# TG 18:1_35:0

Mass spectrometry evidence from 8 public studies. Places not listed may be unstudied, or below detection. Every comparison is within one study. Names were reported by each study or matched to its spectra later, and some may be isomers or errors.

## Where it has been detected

- blood plasma (Homo sapiens) | 3 studies
- blood serum (Homo sapiens) | 1 study
- umbilical cord blood plasma (Homo sapiens) | 1 study
- A549 cells (Homo sapiens) | 1 study
- bone marrow-derived macrophages (Mus musculus) | 1 study
- liver (Mus musculus) | 1 study

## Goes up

- acetylated LDL preload vs untreated, in bone marrow-derived macrophages from male C57BL/6J mice: 4.9x (n=4)
- TLR2 ligand (48 h) vs untreated, in bone marrow-derived macrophages from male C57BL/6J mice: 2.2x (n=4)
- TLR3 ligand (48 h) vs untreated, in bone marrow-derived macrophages from male C57BL/6J mice: 22x (n=4)
- TLR4 ligand (48 h) vs untreated, in bone marrow-derived macrophages from male C57BL/6J mice: 40x (n=4); this study has 5 more such comparisons
- TLR3 ligand (24 h) vs untreated, in bone marrow-derived macrophages differentiated in culture from C57BL/6J mice: 2.6x (n=4)
- TLR4 ligand (24 h) vs untreated, in bone marrow-derived macrophages differentiated in culture from C57BL/6J mice: 3.1x (n=4)
- TLR2 ligand (48 h) vs untreated, in bone marrow-derived macrophages differentiated in culture from C57BL/6J mice: 2.9x (n=4)
- TLR3 ligand (48 h) vs untreated, in bone marrow-derived macrophages differentiated in culture from C57BL/6J mice: 11x (n=4); this study has 3 more such comparisons
- TLR2 ligand (48 h) vs untreated, wild type, in bone marrow-derived macrophages from C57BL/6J mice: 3.7x (n=4)
- TLR3 ligand (48 h) vs untreated, wild type, in bone marrow-derived macrophages from C57BL/6J mice: 10x (n=3)
- TLR4 ligand (48 h) vs untreated, wild type, in bone marrow-derived macrophages from C57BL/6J mice: 18x (n=4)
- TLR2 ligand (48 h) vs untreated, TRIF knockout, in bone marrow-derived macrophages from C57BL/6J mice: 4x (n=4); this study has 2 more such comparisons
- TLR2 ligand (48 h) vs untreated, in bone marrow-derived macrophages from C57BL/6J mice: 3.9x (n=4)
- TLR3 ligand (48 h) vs untreated, in bone marrow-derived macrophages from C57BL/6J mice: 27x (n=4)
- TLR4 ligand (48 h) vs untreated, in bone marrow-derived macrophages from C57BL/6J mice: 20x (n=4)
- TLR7 ligand (48 h) vs untreated, in bone marrow-derived macrophages from C57BL/6J mice: 17x (n=4); this study has 2 more such comparisons
- interferon-beta vs untreated, in bone marrow-derived macrophages from C57BL/6J mice, wild-type: 1.7x (n=4)
- interferon-gamma vs untreated, in bone marrow-derived macrophages from C57BL/6J mice, wild-type: 2.3x (n=4)
- TLR3 ligand vs untreated, in bone marrow-derived macrophages from C57BL/6J mice, wild-type: 11x (n=4)
- TLR4 ligand vs untreated, in bone marrow-derived macrophages from C57BL/6J mice, wild-type: 11x (n=4); this study has 4 more such comparisons
- chronic 10% CCl4 vs olive oil control, in liver of adult male mice: 1.8x (n=6)

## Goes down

- doxycycline vs no doxycycline, luciferase construct, in human A549 lung cancer cells with doxycycline-inducible NRF2 shRNA and rescue construct: 1.6x (n=4)